== Uncharacterized protein (PF3D7_1460500) in Plasmodium falciparum ==

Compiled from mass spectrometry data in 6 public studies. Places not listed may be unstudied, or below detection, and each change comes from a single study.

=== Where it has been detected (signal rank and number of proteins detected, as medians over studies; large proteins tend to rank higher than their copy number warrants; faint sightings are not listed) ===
gametocytes: no. 640 of 4300 (1 study)
asexual blood stage (Plasmodium falciparum with Homo sapiens): no. 1700 of 5900 (1 study)
cultured cells: no. 1500 of 3800 (2 studies, 1100 to 1800)
cultured cells (Plasmodium falciparum with Homo sapiens): no. 1800 of 2500 (1 study)

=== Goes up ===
Plasmodium falciparum parasites in cultured human red blood cells, whole cell lysate; GID1 knockout vs wild type: 1.8x (n=5)
Plasmodium falciparum parasites in cultured human red blood cells, whole cell lysate; GID2 knockout vs wild type: 2.1x (n=5)

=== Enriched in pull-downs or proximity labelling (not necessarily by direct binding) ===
GFP-trap pull-downs from nuclear extract of mixed-stage asexual Plasmodium falciparum 3D7 parasites; BDP1-GFP pull-down vs control beads: 3.2x (n=4)
anti-HA immunoprecipitates from Plasmodium falciparum DiCre clone II3 parasites in human erythrocytes at 16 h post-invasion; PfAP2-P-3HA pull-down vs control pull-down: 15x (n=3)